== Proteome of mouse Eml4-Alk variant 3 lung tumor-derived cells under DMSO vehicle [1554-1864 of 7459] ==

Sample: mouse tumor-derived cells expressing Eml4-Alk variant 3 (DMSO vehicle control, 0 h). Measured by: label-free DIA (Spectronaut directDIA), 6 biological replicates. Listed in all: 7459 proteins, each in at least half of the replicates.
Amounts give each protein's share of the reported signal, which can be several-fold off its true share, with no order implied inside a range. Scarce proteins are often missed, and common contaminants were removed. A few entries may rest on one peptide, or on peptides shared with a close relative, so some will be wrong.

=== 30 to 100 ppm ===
symbol,protein_id,description
Aaas,P58742,Aladin
Acad9,Q8JZN5,"Complex I assembly factor ACAD9, mitochondrial"
Acot13,Q9CQR4,Acyl-coenzyme A thioesterase 13
Acp6,Q8BP40,Lysophosphatidic acid phosphatase type 6
Acsl5,Q8JZR0,Long-chain-fatty-acid--CoA ligase 5
Adk,P55264,Adenosine kinase
Ado,Q6PDY2,2-aminoethanethiol dioxygenase
Afdn,Q9QZQ1,Afadin
Afg3l2,Q8JZQ2,Mitochondrial inner membrane m-AAA protease component AFG3L2
Ak1,Q9R0Y5,Adenylate kinase isoenzyme 1
Akt1s1,Q9D1F4,Proline-rich AKT1 substrate 1
Ankhd1,E9PUR0,Ankyrin repeat and KH domain-containing 1
Apip,Q9WVQ5,Methylthioribulose-1-phosphate dehydratase
Arfgap2,Q99K28,ADP-ribosylation factor GTPase-activating protein 2
Arhgef1,Q61210,Rho guanine nucleotide exchange factor 1
Arid2,E9Q7E2,AT-rich interactive domain-containing protein 2
Arl2,Q9D0J4,ADP-ribosylation factor-like protein 2
Arl8a,Q8VEH3,ADP-ribosylation factor-like protein 8A
Arpc3,Q9JM76,Actin-related protein 2/3 complex subunit 3
Asah1,Q9WV54,Acid ceramidase
Atp2b1,G5E829,Plasma membrane calcium-transporting ATPase 1
Atp5f1e,P56382,"ATP synthase F(1) complex subunit epsilon, mitochondrial"
Atp6ap1,Q9R1Q9,V-type proton ATPase subunit S1
Atp6v0c,P63082,V-type proton ATPase 16 kDa proteolipid subunit c
Bcap31,Q61335,B-cell receptor-associated protein 31
Bcl2l1,Q64373,Bcl-2-like protein 1
Birc6,S4R1L5,Baculoviral IAP repeat-containing protein 6
Carm1,Q9WVG6,Histone-arginine methyltransferase CARM1
Casp6,O08738,Caspase-6
Cbr3,Q8K354,Carbonyl reductase [NADPH] 3
Ccdc6,D3YZP9,Coiled-coil domain-containing protein 6
Ccdc68,Q8BVC4,Coiled-coil domain-containing protein 68
Cdc42bpa,Q3UU96,Serine/threonine-protein kinase MRCK alpha
Cdc73,Q8JZM7,Parafibromin
Cdh2,P15116,Cadherin-2
Cep55,Q8BT07,Centrosomal protein of 55 kDa
Cers2,Q924Z4,Ceramide synthase 2
Chchd3,Q9CRB9,MICOS complex subunit Mic19
Clns1a,Q923F1,"Chloride channel, nucleotide sensitive 1A"
Cotl1,Q9CQI6,Coactosin-like protein
Cox7c,P17665,"Cytochrome c oxidase subunit 7C, mitochondrial"
Crip2,Q9DCT8,Cysteine-rich protein 2
Cryzl1,Q921W4,Quinone oxidoreductase-like protein 1
Csnk2a2,O54833,Casein kinase II subunit alpha'
Cstf2,Q8BIQ5,Cleavage stimulation factor subunit 2
Cstf3,Q99LI7,Cleavage stimulation factor subunit 3
Cul1,Q9WTX6,Cullin-1
Cyrib,Q921M7,CYFIP-related Rac1 interactor B
Dbi,P31786,Acyl-CoA-binding protein
Dbnl,Q62418,Drebrin-like protein
Dcaf10,A2AKB9,DDB1- and CUL4-associated factor 10
Dcaf8,Q8N7N5,DDB1- and CUL4-associated factor 8
Dck,P43346,Deoxycytidine kinase
Dctn1,E9Q586,Dynactin subunit 1
Dctn2,Q99KJ8,Dynactin subunit 2
Ddt,O35215,D-dopachrome decarboxylase
Desi1,Q9CQT7,Desumoylating isopeptidase 1
Dis3,Q9CSH3,Exosome complex exonuclease RRP44
Dnajb1,Q9QYJ3,DnaJ homolog subfamily B member 1
Dnajc13,G3X922,DnaJ heat shock protein family (Hsp40) member C13
Dohh,Q99LN9,Deoxyhypusine hydroxylase
Dus3l,A0A0R4IZY9,tRNA-dihydrouridine(47) synthase
Dync1li2,Q6PDL0,Cytoplasmic dynein 1 light intermediate chain 2
Efl1,Q8C0D5,Elongation factor-like GTPase 1
Ehbp1l1,Q99MS7,EH domain-binding protein 1-like protein 1
Eif2b2,Q99LD9,Translation initiation factor eIF2B subunit beta
Emc2,Q9CRD2,ER membrane protein complex subunit 2
Emc6,Q9CQW0,ER membrane protein complex subunit 6
Emc7,Q9EP72,Endoplasmic reticulum membrane protein complex subunit 7
Emc8,O70378,ER membrane protein complex subunit 8
Emd,O08579,Emerin
Eml1,Q05BC3,Echinoderm microtubule-associated protein-like 1
Etfdh,Q921G7,"Electron transfer flavoprotein-ubiquinone oxidoreductase, mitochondrial"
Exosc4,Q921I9,Exosome complex component RRP41
Exosc7,Q9D0M0,Exosome complex exonuclease RRP42
Fabp5,Q05816,Fatty acid-binding protein 5
Fads1,Q920L1,Acyl-CoA (8-3)-desaturase
Fads2,Q9Z0R9,Acyl-CoA 6-desaturase
FAM120A,Q6A0A9,Constitutive coactivator of PPAR-gamma-like protein 1
Fam98a,Q3TJZ6,Protein FAM98A
Fastkd5,Q7TMV3,"FAST kinase domain-containing protein 5, mitochondrial"
Fblim1,Q71FD7,Filamin-binding LIM protein 1
Fhod1,Q6P9Q4,FH1/FH2 domain-containing protein 1
Fkbp8,O35465,Peptidyl-prolyl cis-trans isomerase FKBP8
Fn1,A0A087WR50,Fibronectin
Gaa,P70699,Lysosomal alpha-glucosidase
Galnt1,O08912,Polypeptide N-acetylgalactosaminyltransferase 1
Gapvd1,Q6PAR5,GTPase-activating protein and VPS9 domain-containing protein 1
Gar1,Q9CY66,H/ACA ribonucleoprotein complex subunit 1
Gatm,Q9D964,"Glycine amidinotransferase, mitochondrial"
Gda,Q9R111,Guanine deaminase
Glmn,Q8BZM1,Glomulin
Gm3839,S4R1W1,Glyceraldehyde-3-phosphate dehydrogenase
Gna11,P21278,Guanine nucleotide-binding protein subunit alpha-11
Golm1,Q91XA2,Golgi membrane protein 1
Gorasp2,Q99JX3,Golgi reassembly-stacking protein 2
Gskip,Q8BGR8,GSK3B-interacting protein
Gyg1,Q9R062,Glycogenin-1
Hccs,P53702,Holocytochrome c-type synthase
Heatr3,Q8BQM4,HEAT repeat-containing protein 3
Hsd17b11,Q9EQ06,Estradiol 17-beta-dehydrogenase 11
Iars2,Q8BIJ6,"Isoleucine--tRNA ligase, mitochondrial"
Ier3ip1,Q9CR20,Immediate early response 3-interacting protein 1
Ifi204,P0DOV2,Interferon-activable protein 204
Igbp1,Q61249,Immunoglobulin-binding protein 1
Igf2r,Q07113,Cation-independent mannose-6-phosphate receptor
Ik,Q9Z1M8,Protein Red
Ilk,O55222,Scaffold protein ILK
Ireb2,Q811J3,Iron-responsive element-binding protein 2
Iws1,Q8C1D8,Protein IWS1 homolog
Kdm2a,F6YRW4,Lysine-specific demethylase 2A
Kifbp,Q6ZPU9,KIF-binding protein
Kifc5b,E9PUA5,Kinesin-like protein
Kntc1,Q8C3Y4,Kinetochore-associated protein 1
Kpna6,O35345,Importin subunit alpha-7
Lama5,Q61001,Laminin subunit alpha-5
Lamtor3,O88653,Ragulator complex protein LAMTOR3
Larp7,Q05CL8,La-related protein 7
Lgals3bp,Q07797,Galectin-3-binding protein
Lima1,Q9ERG0,LIM domain and actin-binding protein 1
Lin7c,O88952,Protein lin-7 homolog C
Lpcat4,Q6NVG1,Lysophospholipid acyltransferase LPCAT4
Lrp1,Q91ZX7,Prolow-density lipoprotein receptor-related protein 1
Lsg1,Q3UM18,Large subunit GTPase 1 homolog
Lsm2,O35900,U6 snRNA-associated Sm-like protein LSm2
Lsr,Q99KG5,Lipolysis-stimulated lipoprotein receptor
Map2k3,O09110,Dual specificity mitogen-activated protein kinase kinase 3
Map3k2,Q61083,Mitogen-activated protein kinase kinase kinase 2
Map3k20,Q9ESL4,Mitogen-activated protein kinase kinase kinase 20
Map3k5,O35099,Mitogen-activated protein kinase kinase kinase 5
Map7d1,A2AJI0,MAP7 domain-containing protein 1
Med14,A2ABV5,Mediator of RNA polymerase II transcription subunit 14
Memo1,Q91VH6,Protein MEMO1
Mettl16,Q9CQG2,RNA N(6)-adenosine-methyltransferase METTL16
Mex3a,G3UYU0,Mex3 RNA-binding family member A
Mfsd10,Q9D2V8,Major facilitator superfamily domain-containing protein 10
Mki67,E9PVX6,Proliferation marker protein Ki-67
Mlkl,Q9D2Y4,Mixed lineage kinase domain-like protein
Mob4,E0CYJ0,MOB-like protein phocein
Mrpl13,Q9D1P0,Large ribosomal subunit protein uL13m
Mrpl21,Q9D1N9,Large ribosomal subunit protein bL21m
Mrpl22,Q8BU88,Large ribosomal subunit protein uL22m
Mrpl45,Q9D0Q7,Large ribosomal subunit protein mL45
Mrpl9,Q99N94,Large ribosomal subunit protein bL9m
Mrps16,Q9CPX7,Small ribosomal subunit protein bS16m
Mrps27,Q8BK72,Small ribosomal subunit protein mS27
Mrps5,Q99N87,Small ribosomal subunit protein uS5m
Msto1,Q2YDW2,Protein misato homolog 1
Myl12a,Q6ZWQ9,"Myosin, light chain 12A, regulatory, non-sarcomeric"
Myo15b,A0A1Y7VNG3,Myosin XVB
Myo18a,Q9JMH9,Unconventional myosin-XVIIIa
Ncapd2,Q8K2Z4,Condensin complex subunit 1
Ncaph,Q8C156,Condensin complex subunit 2
Ndrg2,Q9QYG0,Protein NDRG2
Ndufb11,O09111,"NADH dehydrogenase [ubiquinone] 1 beta subcomplex subunit 11, mitochondrial"
Ndufb2,Q9CPU2,"NADH dehydrogenase [ubiquinone] 1 beta subcomplex subunit 2, mitochondrial"
Ndufs7,Q9DC70,"NADH dehydrogenase [ubiquinone] iron-sulfur protein 7, mitochondrial"
Nes,Q6P5H2,Nestin
Nfix,P70257,Nuclear factor 1 X-type
Niban1,Q3UW53,Protein Niban 1
Nkx2-1,P50220,Homeobox protein Nkx-2.1
Nln,Q91YP2,"Neurolysin, mitochondrial"
Noc2l,Q9WV70,Nucleolar complex protein 2 homolog
Nsdhl,Q9R1J0,"Sterol-4-alpha-carboxylate 3-dehydrogenase, decarboxylating"
Nudcd1,Q6PIP5,NudC domain-containing protein 1
Nudcd3,Q8R1N4,NudC domain-containing protein 3
Nup35,Q8R4R6,Nucleoporin NUP35
Nup98,A0A1B0GSX7,Nuclear pore complex protein Nup96
Nxf1,Q99JX7,Nuclear RNA export factor 1
Nxn,P97346,Nucleoredoxin
Otud4,B2RRE7,OTU domain-containing protein 4
Oxnad1,Q8VE38,Oxidoreductase NAD-binding domain-containing protein 1
Oxr1,Q4KMM3,Oxidation resistance protein 1
Oxsr1,Q6P9R2,Serine/threonine-protein kinase OSR1
P4ha1,Q60715,Prolyl 4-hydroxylase subunit alpha-1
Paip1,D3Z3J6,Polyadenylate-binding protein-interacting protein 1
Paox,Q8C0L6,Peroxisomal N(1)-acetyl-spermine/spermidine oxidase
Pcdh7,A0A0A6YY83,Protocadherin 7
Pcm1,Q9R0L6,Pericentriolar material 1 protein
Pdcd2,P46718,Programmed cell death protein 2
Pdcl3,Q8BVF2,Phosducin-like protein 3
Pds5a,Q6A026,Sister chromatid cohesion protein PDS5 homolog A
Pdxp,P60487,Chronophin
Pea15,Q62048,Astrocytic phosphoprotein PEA-15
Pepd,Q11136,Xaa-Pro dipeptidase
Pes1,Q9EQ61,Pescadillo homolog
Pgm2,Q7TSV4,Phosphopentomutase
Phf5a,P83870,PHD finger-like domain-containing protein 5A
Picalm,Q7M6Y3,Phosphatidylinositol-binding clathrin assembly protein
Plaa,P27612,Phospholipase A-2-activating protein
Plcg1,Q62077,"1-phosphatidylinositol 4,5-bisphosphate phosphodiesterase gamma-1"
Plch1,Q4KWH5,"1-phosphatidylinositol 4,5-bisphosphate phosphodiesterase eta-1"
Plek2,Q9WV52,Pleckstrin-2
Plin2,P43883,Perilipin-2
Plxnb2,B2RXS4,Plexin-B2
Pnpt1,Q8K1R3,"Polyribonucleotide nucleotidyltransferase 1, mitochondrial"
Pola2,P33611,DNA polymerase alpha subunit B
Poldip2,Q91VA6,Polymerase delta-interacting protein 2
Poldip3,Q8BG81,Polymerase delta-interacting protein 3
Polr1e,Q8K202,DNA-directed RNA polymerase I subunit RPA49
Polr2a,P08775,DNA-directed RNA polymerase II subunit RPB1
Polr2e,Q80UW8,"DNA-directed RNA polymerases I, II, and III subunit RPABC1"
Ppp1r12a,Q9DBR7,Protein phosphatase 1 regulatory subunit 12A
Ppp1r21,Q3TDD9,Protein phosphatase 1 regulatory subunit 21
Ppp4c,P97470,Serine/threonine-protein phosphatase 4 catalytic subunit
Ppp5c,Q60676,Serine/threonine-protein phosphatase 5
Preb,Q9WUQ2,Guanine nucleotide-exchange factor SEC12
Prkag1,O54950,5'-AMP-activated protein kinase subunit gamma-1
Prkar1b,P12849,cAMP-dependent protein kinase type I-beta regulatory subunit
Prkra,Q9WTX2,Interferon-inducible double-stranded RNA-dependent protein kinase activator A
Prkx,Q922R0,cAMP-dependent protein kinase catalytic subunit PRKX
Prmt3,Q922H1,Protein arginine N-methyltransferase 3
Prpf4,Q9DAW6,U4/U6 small nuclear ribonucleoprotein Prp4
Psme3,P61290,Proteasome activator complex subunit 3
Psmf1,Q8BHL8,Proteasome inhibitor PI31 subunit
Ptbp2,Q91Z31,Polypyrimidine tract-binding protein 2
Ptcd3,Q14C51,Small ribosomal subunit protein mS39
Ptges,Q9JM51,Prostaglandin E synthase
Ptk7,Q8BKG3,Inactive tyrosine-protein kinase 7
Ptpn2,Q06180,Tyrosine-protein phosphatase non-receptor type 2
Pus1,Q9WU56,Pseudouridylate synthase 1 homolog
Qdpr,Q8BVI4,Dihydropteridine reductase
Rab10,P61027,Ras-related protein Rab-10
Rap2b,P61226,Ras-related protein Rap-2b
Rbm22,Q8BHS3,Pre-mRNA-splicing factor RBM22
Rfc2,Q9WUK4,Replication factor C subunit 2
Rfc3,Q8R323,Replication factor C subunit 3
Rfc5,Q9D0F6,Replication factor C subunit 5
Riox1,Q9JJF3,Ribosomal oxygenase 1
Rock2,P70336,Rho-associated protein kinase 2
Rpp30,O88796,Ribonuclease P protein subunit p30
Samm50,Q8BGH2,Sorting and assembly machinery component 50 homolog
Scfd1,Q8BRF7,Sec1 family domain-containing protein 1
Sdc1,P18828,Syndecan-1
Sec24d,Q6NXL1,"Sec24-related gene family, member D (S. cerevisiae)"
Sec61a2,Q9JLR1,Protein transport protein Sec61 subunit alpha isoform 2
Sec62,Q8BU14,Translocation protein SEC62
Selenoi,Q80TA1,Ethanolaminephosphotransferase 1
Septin8,Q8CHH9,Septin-8
Shmt1,P50431,"Serine hydroxymethyltransferase, cytosolic"
Skic8,Q9ERF3,Superkiller complex protein 8
Slc25a13,Q9QXX4,"Electrogenic aspartate/glutamate antiporter SLC25A13, mitochondrial"
Slfn9,B1ARD6,Schlafen family member 9
Smc3,Q9CW03,Structural maintenance of chromosomes protein 3
Smchd1,Q6P5D8,Structural maintenance of chromosomes flexible hinge domain-containing protein 1
Smg1,Q8BKX6,Serine/threonine-protein kinase SMG1
Smndc1,Q8BGT7,Survival of motor neuron-related-splicing factor 30
Sms,P97355,Spermine synthase
Smu1,Q3UKJ7,WD40 repeat-containing protein SMU1
Snapc4,F7D5X7,snRNA-activating protein complex subunit 4
Snrpf,P62307,Small nuclear ribonucleoprotein F
Spag7,Q7TNE3,Sperm-associated antigen 7
Spp1,F8WIP8,Osteopontin
Sqstm1,Q64337,Sequestosome-1
Src,P05480,Proto-oncogene tyrosine-protein kinase Src
Srp72,F8VQC1,Signal recognition particle subunit SRP72
Srsf10,Q9R0U0,Serine/arginine-rich splicing factor 10
Ssr3,Q9DCF9,Translocon-associated protein subunit gamma
Stau1,Q9DBE7,Double-stranded RNA-binding protein Staufen homolog 1
Stk39,Q9Z1W9,STE20/SPS1-related proline-alanine-rich protein kinase
Stoml2,Q99JB2,"Stomatin-like protein 2, mitochondrial"
Stt3b,A0A0R4J0D3,Dolichyl-diphosphooligosaccharide--protein glycotransferase
Stx12,Q9ER00,Syntaxin-12
Stx7,O70439,Syntaxin-7
Suox,Q8R086,"Sulfite oxidase, mitochondrial"
Supt5h,O55201,Transcription elongation factor SPT5
Tbca,P48428,Tubulin-specific chaperone A
Tbl1x,Q9QXE7,F-box-like/WD repeat-containing protein TBL1X
Tgm2,P21981,Protein-glutamine gamma-glutamyltransferase 2
Thoc5,Q8BKT7,THO complex subunit 5 homolog
Timm13,P62075,Mitochondrial import inner membrane translocase subunit Tim13
Timm44,O35857,Mitochondrial import inner membrane translocase subunit TIM44
Timm9,Q9WV98,Mitochondrial import inner membrane translocase subunit Tim9
Tmem14c,Q9CQN6,Transmembrane protein 14C
Tomm20,Q9DCC8,Mitochondrial import receptor subunit TOM20 homolog
Tomm22,Q9CPQ3,Mitochondrial import receptor subunit TOM22 homolog
Tp53bp1,P70399,TP53-binding protein 1
Tpx2,A2APB8,Targeting protein for Xklp2
Tra2a,A0A0N4SVC2,Transformer-2 protein homolog alpha
Trip10,Q8CJ53,Cdc42-interacting protein 4
Trip11,E9Q512,Thyroid hormone receptor interactor 11
Tsnax,Q9QZE7,Translin-associated protein X
Tubb2a,Q7TMM9,Tubulin beta-2A chain
Tubg1,P83887,Tubulin gamma-1 chain
Twf2,Q9Z0P5,Twinfilin-2
Uba3,Q8C878,NEDD8-activating enzyme E1 catalytic subunit
Uba5,Q8VE47,Ubiquitin-like modifier-activating enzyme 5
Ubap2l,Q80X50,Ubiquitin-associated protein 2-like
Ube2e1,P52482,Ubiquitin-conjugating enzyme E2 E1
Ubqln1,Q8R317,Ubiquilin-1
Ubxn1,Q922Y1,UBX domain-containing protein 1
Uchl3,Q9JKB1,Ubiquitin carboxyl-terminal hydrolase isozyme L3
Ufc1,Q9CR09,Ubiquitin-fold modifier-conjugating enzyme 1
Ugt1a6,Q64435,UDP-glucuronosyltransferase 1A6
Usp10,P52479,Ubiquitin carboxyl-terminal hydrolase 10
Usp47,A0A1L1SV73,Ubiquitin carboxyl-terminal hydrolase 47
Usp8,Q80U87,Ubiquitin carboxyl-terminal hydrolase 8
Vnn1,Q9Z0K8,Pantetheinase
Wdr12,Q9JJA4,Ribosome biogenesis protein WDR12
Wdr5,P61965,WD repeat-containing protein 5
Wdr6,Q99ME2,tRNA (34-2'-O)-methyltransferase regulator WDR6
Wfs1,P56695,Wolframin
Wipi2,Q80W47,WD repeat domain phosphoinositide-interacting protein 2
Wls,Q6DID7,Protein wntless homolog
Yap1,P46938,Transcriptional coactivator YAP1
Yipf3,Q3UDR8,Protein YIPF3
Yme1l1,O88967,ATP-dependent zinc metalloprotease YME1L1
Zc3h15,Q3TIV5,Zinc finger CCCH domain-containing protein 15
Zc3hav1,D3Z5I1,Zinc finger CCCH-type antiviral protein 1
Zcchc8,Q9CYA6,Zinc finger CCHC domain-containing protein 8
Zmym1,A2A7T8,"Zinc finger, MYM domain-containing 1"